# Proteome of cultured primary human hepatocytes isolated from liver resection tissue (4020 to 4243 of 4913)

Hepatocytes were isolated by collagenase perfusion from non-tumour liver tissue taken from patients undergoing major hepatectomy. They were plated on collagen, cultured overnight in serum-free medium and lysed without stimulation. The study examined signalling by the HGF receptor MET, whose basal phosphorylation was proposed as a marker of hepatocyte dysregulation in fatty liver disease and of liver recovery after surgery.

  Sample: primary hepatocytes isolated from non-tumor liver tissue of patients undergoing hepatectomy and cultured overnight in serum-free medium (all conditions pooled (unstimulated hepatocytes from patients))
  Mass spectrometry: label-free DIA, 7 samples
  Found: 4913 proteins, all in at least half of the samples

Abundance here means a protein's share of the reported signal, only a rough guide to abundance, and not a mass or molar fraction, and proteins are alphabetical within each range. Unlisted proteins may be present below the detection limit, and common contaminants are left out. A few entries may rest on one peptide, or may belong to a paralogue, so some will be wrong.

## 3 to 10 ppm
(Lyso)-N-acylphosphatidylethanolamine lipase (ABHD4) [Q8TB40]; Adenosine deaminase (ADA) [P00813]; Ferroptosis suppressor protein 1 (AIFM2) [Q9BRQ8]; Dol-P-Man:Man(5)GlcNAc(2)-PP-Dol alpha-1,3-mannosyltransferase (ALG3) [Q92685]; Armadillo repeat-containing protein 6 (ARMC6) [Q6NXE6]; Armadillo-like helical domain-containing protein 3 (ARMH3) [Q5T2E6]; Activating signal cointegrator 1 complex subunit 2 (ASCC2) [Q9H1I8]; V-type proton ATPase 16 kDa proteolipid subunit c (ATP6V0C) [P27449]; BAG family molecular chaperone regulator 5 (BAG5) [Q9UL15]; Breast cancer anti-estrogen resistance protein 1 (BCAR1) [P56945]; Bone marrow stromal antigen 2 (BST2) [Q10589]; Caspase-6 (CASP6) [P55212]; Caveolae-associated protein 2 (CAVIN2) [O95810]; CD302 antigen (CD302) [Q8IX05]; CD82 antigen (CD82) [P27701]; Cell division cycle protein 16 homolog (CDC16) [Q13042]; Parafibromin (CDC73) [Q6P1J9]; Cyclin-dependent kinase 11B (CDK11B/CDK11A) [P21127]; Cysteine dioxygenase type 1 (CDO1) [Q16878]; Charged multivesicular body protein 7 (CHMP7) [Q8WUX9].
CLIP-associating protein 2 (CLASP2) [O75122]; Cap-specific mRNA (nucleoside-2'-O-)-methyltransferase 1 (CMTR1) [Q8N1G2]; Cytochrome c oxidase assembly factor 7 (COA7) [Q96BR5]; Collagen alpha-3(VI) chain (COL6A3) [P12111]; COMM domain-containing protein 5 (COMMD5) [Q9GZQ3]; COMM domain-containing protein 9 (COMMD9) [Q9P000]; Coenzyme Q-binding protein COQ10 homolog B, mitochondrial (COQ10B) [Q9H8M1]; Atypical kinase COQ8B, mitochondrial (COQ8B) [Q96D53]; Crooked neck-like protein 1 (CRNKL1) [Q9BZJ0]; Quinone oxidoreductase-like protein 1 (CRYZL1) [O95825]; Cleavage stimulation factor subunit 3 (CSTF3) [Q12996]; RNA polymerase-associated protein CTR9 homolog (CTR9) [Q6PD62]; Cathepsin F (CTSF) [Q9UBX1]; DET1- and DDB1-associated protein 1 (DDA1) [Q9BW61]; ATP-dependent RNA helicase DDX24 (DDX24) [Q9GZR7]; Sphingolipid delta(4)-desaturase DES1 (DEGS1) [O15121]; Diacylglycerol O-acyltransferase 2 (DGAT2) [Q96PD7]; ATP-dependent RNA helicase DHX58 (DHX58) [Q96C10]; Dimethyladenosine transferase (DIMT1) [Q9UNQ2]; DnaJ homolog subfamily C member 2 (DNAJC2) [Q99543].
DnaJ homolog subfamily C member 9 (DNAJC9) [Q8WXX5]; Dolichyldiphosphatase 1 (DOLPP1) [Q86YN1]; 2-(3-amino-3-carboxypropyl)histidine synthase subunit 1 (DPH1) [Q9BZG8]; Diphthine methyl ester synthase (DPH5) [Q9H2P9]; Desmoglein-2 (DSG2) [Q14126]; Probable RNA-binding protein EIF1AD (EIF1AD) [Q8N9N8]; Eukaryotic translation initiation factor 4E type 2 (EIF4E2) [O60573]; Engulfment and cell motility protein 1 (ELMO1) [Q92556]; Elongator complex protein 2 (ELP2) [Q6IA86]; Elongator complex protein 6 (ELP6) [Q0PNE2]; Protein enabled homolog (ENAH) [Q8N8S7]; Exocyst complex component 5 (EXOC5) [O00471]; Exosome complex component RRP42 (EXOSC7) [Q15024]; Pseudokinase FAM20A (FAM20A) [Q96MK3]; Protein FAM50A (FAM50A) [Q14320]; Protein FAM98C (FAM98C) [Q17RN3]; F-BAR domain only protein 2 (FCHO2) [Q0JRZ9]; Peptidyl-prolyl cis-trans isomerase FKBP7 (FKBP7) [Q9Y680]; Transcriptional repressor p66-alpha (GATAD2A) [Q86YP4]; Lysosomal acid glucosylceramidase (GBA1) [P04062].
Glioma pathogenesis-related protein 1 (GLIPR1) [P48060]; Golgin subfamily A member 3 (GOLGA3) [Q08378]; EKC/KEOPS complex subunit GON7 (GON7) [Q9BXV9]; Glycerol-3-phosphate dehydrogenase 1-like protein (GPD1L) [Q8N335]; Integral membrane protein GPR180 (GPR180) [Q86V85]; G-protein coupled receptor family C group 5 member C (GPRC5C) [Q9NQ84]; Progranulin (GRN) [P28799]; Glycogen synthase kinase-3 alpha (GSK3A) [P49840]; Glutathione S-transferase A4 (GSTA4) [O15217]; General transcription factor IIH subunit 2 (GTF2H2/GTF2H2C) [Q13888]; Histone H2A type 2-C (H2AC20/H2AC18) [Q16777]; Histidine--tRNA ligase, mitochondrial (HARS2) [P49590]; Hematopoietic lineage cell-specific protein (HCLS1) [P14317]; Histone deacetylase 2 (HDAC2) [Q92769]; Protein Hikeshi (HIKESHI) [Q53FT3]; Putative HLA class I histocompatibility antigen, alpha chain H (HLA-H) [P01893]; Protein Hook homolog 3 (HOOK3) [Q86VS8]; 17S U2 SnRNP complex component HTATSF1 (HTATSF1) [O43719]; Alpha-L-iduronidase (IDUA) [P35475]; Interferon-induced protein 44 (IFI44) [Q8TCB0].
Interferon-induced transmembrane protein 1 (IFITM1/IFITM3/IFITM2) [P13164]; Interferon gamma receptor 1 (IFNGR1) [P15260]; Intraflagellar transport protein 25 homolog (IFT25) [Q9Y547]; Immunoglobulin kappa variable 2D-28 (IGKV2D-28) [A0A5H1ZRS2]; Immunoglobulin kappa variable 4-1 (IGKV4-1) [P06312]; Integrator complex subunit 13 (INTS13) [Q9NVM9]; Integrin beta-5 (ITGB5) [P18084]; Intersectin-2 (ITSN2) [Q9NZM3]; KN motif and ankyrin repeat domain-containing protein 1 (KANK1) [Q14678]; E3 ubiquitin-protein ligase KCMF1 (KCMF1) [Q9P0J7]; BTB/POZ domain-containing protein KCTD12 (KCTD12) [Q96CX2]; BTB/POZ domain-containing protein KCTD5 (KCTD5) [Q9NXV2]; Kelch domain-containing protein 4 (KLHDC4) [Q8TBB5]; Ragulator complex protein LAMTOR5 (LAMTOR5) [O43504]; DNA ligase 3 (LIG3) [P49916]; Phosphatidate phosphatase LPIN1 (LPIN1) [Q14693]; Luc7-like protein 3 (LUC7L3) [O95232]; Cell growth-regulating nucleolar protein (LYAR) [Q9NX58]; LYR motif-containing protein 1 (LYRM1) [O43325]; DNA replication licensing factor MCM6 (MCM6) [Q14566].
Calcium uniporter protein, mitochondrial (MCU) [Q8NE86]; N(6)-adenosine-methyltransferase catalytic subunit METTL3 (METTL3) [Q86U44]; Ubiquitin carboxyl-terminal hydrolase MINDY-1 (MINDY1) [Q8N5J2]; Molybdenum cofactor biosynthesis protein 1 (MOCS1) [Q9NZB8]; Protein MON2 homolog (MON2) [Q7Z3U7]; Myosin phosphatase Rho-interacting protein (MPRIP) [Q6WCQ1]; MORF4 family-associated protein 1 (MRFAP1) [Q9Y605]; Large ribosomal subunit protein mL53 (MRPL53) [Q96EL3]; Large ribosomal subunit protein mL63 (MRPL57) [Q9BQC6]; Small ribosomal subunit protein bS18m (MRPS18C) [Q9Y3D5]; DNA mismatch repair protein Msh2 (MSH2) [P43246]; Cytochrome b (MT-CYB) [P00156]; Metallothionein-1B (MT1B) [P07438]; Mitochondrial fission regulator 1 (MTFR1) [Q15390]; Myotubularin-related protein 10 (MTMR10) [Q9NXD2]; c-Myc-binding protein (MYCBP) [Q99417]; Nuclear cap-binding protein subunit 2 (NCBP2) [P52298]; Protein NCBP2AS2 (NCBP2AS2) [Q69YL0]; Ribosome quality control complex subunit NEMF (NEMF) [O60524]; RNA-binding protein NOB1 (NOB1) [Q9ULX3].
Nucleolar complex protein 2 homolog (NOC2L) [Q9Y3T9]; Nucleolar complex protein 4 homolog (NOC4L) [Q9BVI4]; Nucleolar protein 11 (NOL11) [Q9H8H0]; Neurogenic locus notch homolog protein 2 (NOTCH2) [Q04721]; Nuclear receptor 2C2-associated protein (NR2C2AP) [Q86WQ0]; Nuclear receptor-binding protein (NRBP1) [Q9UHY1]; NEDD8 ultimate buster 1 (NUB1) [Q9Y5A7]; Tudor-interacting repair regulator protein (NUDT16L1) [Q9BRJ7]; Nuclear pore complex protein Nup133 (NUP133) [Q8WUM0]; Nuclear pore complex protein Nup153 (NUP153) [P49790]; Optineurin (OPTN) [Q96CV9]; Oxysterol-binding protein-related protein 11 (OSBPL11) [Q9BXB4]; Oxysterol-binding protein-related protein 8 (OSBPL8) [Q9BZF1]; Oxidation resistance protein 1 (OXR1) [Q8N573]; Polyadenylate-binding protein-interacting protein 2 (PAIP2) [Q9BPZ3]; Pantothenate kinase 1 (PANK1) [Q8TE04]; Proline-, glutamic acid- and leucine-rich protein 1 (PELP1) [Q8IZL8]; Prefoldin subunit 5 (PFDN5) [Q99471]; Polyhomeotic-like protein 2 (PHC2) [Q8IXK0]; Pleckstrin homology-like domain family A member 1 (PHLDA1) [Q8WV24].
PIH1 domain-containing protein 1 (PIH1D1) [Q9NWS0]; Phosphatidylinositol 4,5-bisphosphate 3-kinase catalytic subunit beta isoform (PIK3CB) [P42338]; Phosphoinositide 3-kinase regulatory subunit 4 (PIK3R4) [Q99570]; 1-phosphatidylinositol 4,5-bisphosphate phosphodiesterase gamma-2 (PLCG2) [P16885]; Pleckstrin homology domain-containing family F member 1 (PLEKHF1) [Q96S99]; Pleckstrin homology domain-containing family G member 3 (PLEKHG3) [A1L390]; Suppressor of SWI4 1 homolog (PPAN) [Q9NQ55]; Inositol hexakisphosphate and diphosphoinositol-pentakisphosphate kinase 2 (PPIP5K2) [O43314]; Serine/threonine-protein phosphatase 6 regulatory subunit 1 (PPP6R1) [Q9UPN7]; cAMP-dependent protein kinase catalytic subunit beta (PRKACB) [P22694]; Vitamin K-dependent protein C (PROC) [P04070]; Proline and serine-rich protein 2 (PROSER2) [Q86WR7]; Exopolyphosphatase PRUNE1 (PRUNE1) [Q86TP1]; PC4 and SFRS1-interacting protein (PSIP1) [O75475]; Proteasome assembly chaperone 3 (PSMG3) [Q9BT73]; Rab9 effector protein with kelch motifs (RABEPK) [Q7Z6M1]; Retinol-binding protein 1 (RBP1) [P09455]; Receptor expression-enhancing protein 3 (REEP3) [Q6NUK4]; RalBP1-associated Eps domain-containing protein 2 (REPS2) [Q8NFH8]; Ribose-5-phosphate isomerase (RPIA) [P49247].
Ribosomal protein uL24-like (RPL26L1) [Q9UNX3]; Ribonuclease P protein subunit p30 (RPP30) [P78346]; Regulation of nuclear pre-mRNA domain-containing protein 1A (RPRD1A) [Q96P16]; Ribosomal protein S6 kinase alpha-1 (RPS6KA1) [Q15418]; Ribonucleoside-diphosphate reductase subunit M2 B (RRM2B) [Q7LG56]; Arginine/serine-rich coiled-coil protein 2 (RSRC2) [Q7L4I2]; Replication termination factor 2 (RTF2) [Q9BY42]; Reticulon (RTN4) [F8W914]; Store-operated calcium entry-associated regulatory factor (SARAF) [Q96BY9]; Syntenin-2 (SDCBP2) [Q9H190]; Stromal cell-derived factor 2 (SDF2) [Q99470]; Succinate dehydrogenase assembly factor 2, mitochondrial (SDHAF2) [Q9NX18]; Solute carrier family 12 member 7 (SLC12A7) [Q9Y666]; Mitoferrin-2 (SLC25A28) [Q96A46]; Proton-coupled zinc antiporter SLC30A9, mitochondrial (SLC30A9) [Q6PML9]; Adenosine 3'-phospho 5'-phosphosulfate transporter 2 (SLC35B3) [Q9H1N7]; Solute carrier family 38 member 10 (SLC38A10) [Q9HBR0]; Proton-coupled folate transporter (SLC46A1) [Q96NT5]; Anion exchange protein 2 (SLC4A2) [P04920]; Sodium/hydrogen exchanger 9B2 (SLC9B2) [Q86UD5].
Survival motor neuron protein (SMN1) [Q16637]; Sorting nexin-18 (SNX18) [Q96RF0]; Sorting nexin-24 (SNX24) [Q9Y343]; C-Jun-amino-terminal kinase-interacting protein 4 (SPAG9) [A0A087X2D8]; Sphingosine kinase 2 (SPHK2) [Q9NRA0]; Spectrin beta chain, erythrocytic (SPTB) [P11277]; Transcription initiation factor TFIID subunit 9 (TAF9/TAF9B) [Q16594]; Tubulin-specific chaperone D (TBCD) [Q9BTW9]; Serine/threonine-protein kinase TBK1 (TBK1) [Q9UHD2]; TRPM8 channel-associated factor 1 (TCAF1) [Q9Y4C2]; Testis development-related protein (TDRP) [Q86YL5]; Transcription elongation factor, mitochondrial (TEFM) [Q96QE5]; Tissue factor pathway inhibitor (TFPI) [P10646]; Peroxynitrite isomerase THAP4 (THAP4) [Q8WY91]; Mitochondrial import inner membrane translocase subunit Tim10 (TIMM10) [P62072]; Mitochondrial import inner membrane translocase subunit Tim10 B (TIMM10B) [Q9Y5J6]; Putative divalent cation/proton antiporter TMEM165 (TMEM165) [Q9HC07]; Trafficking protein particle complex subunit 11 (TRAPPC11) [Q7Z392]; Trafficking protein particle complex subunit 8 (TRAPPC8) [Q9Y2L5]; Tetraspanin-4 (TSPAN4) [O14817].
Tuftelin (TUFT1) [Q9NNX1]; Speckle targeted PIP5K1A-regulated poly(A) polymerase (TUT1) [Q9H6E5]; Ubiquitin-conjugating enzyme E2 R2 (UBE2R2) [Q712K3]; UBX domain-containing protein 7 (UBXN7) [O94888]; UBX domain-containing protein 8 (UBXN8) [O00124]; Protein unc-119 homolog B (UNC119B/UNC119) [A6NIH7]; Ubiquinol-cytochrome c reductase complex assembly factor 4 (UQCC4) [Q4G0I0]; Cytochrome b-c1 complex subunit 10 (UQCR11) [O14957]; Ubiquitin carboxyl-terminal hydrolase 19 (USP19) [A0A0A0MR08]; U3 small nucleolar RNA-associated protein 14 homolog A (UTP14A) [Q9BVJ6]; Protein UXT (UXT) [Q9UBK9]; Vacuolar protein sorting-associated protein 18 homolog (VPS18) [Q9P253]; Vacuolar protein sorting-associated protein 28 homolog (VPS28) [Q9UK41]; Vacuolar protein sorting-associated protein 33B (VPS33B) [Q9H267]; Vacuolar protein sorting-associated protein 51 homolog (VPS51) [Q9UID3]; Vacuolar protein sorting-associated protein 52 homolog (VPS52) [Q8N1B4]; Vacuolar protein sorting-associated protein 53 homolog (VPS53) [Q5VIR6]; WD repeat-containing protein 11 (WDR11) [Q9BZH6]; WD repeat-containing protein 5 (WDR5) [P61964]; 5'-3' exoribonuclease 1 (XRN1) [Q8IZH2].
Y-box-binding protein 3 (YBX3) [P16989]; Protein archease (ZBTB8OS) [Q8IWT0]; AN1-type zinc finger protein 6 (ZFAND6) [Q6FIF0]; Zinc finger protein 638 (ZNF638) [Q14966].